**Uncharacterized protein (TCDM_09034) in Trypanosoma cruzi**

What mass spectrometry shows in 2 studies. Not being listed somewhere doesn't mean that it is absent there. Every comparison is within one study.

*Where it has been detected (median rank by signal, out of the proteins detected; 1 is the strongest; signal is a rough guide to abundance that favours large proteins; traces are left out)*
• cultured cells  no. 1400 of 3400 (2 studies, 1200 to 1600)
• cultured cells (Trypanosoma cruzi with Rattus norvegicus)  no. 2100 of 3100 (1 study)

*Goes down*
• Trypanosoma cruzi Sylvio X10 metacyclic trypomastigotes purified from culture vs Trypanosoma cruzi Sylvio X10 epimastigotes from axenic culture; metacyclic trypomastigotes vs epimastigotes: 2.1× (n=4)
• Trypanosoma cruzi Sylvio X10 amastigotes purified from infected H9-C2 cardiomyocyte cultures vs Trypanosoma cruzi Sylvio X10 epimastigotes from axenic culture; amastigotes vs epimastigotes: 1.9× (n=4)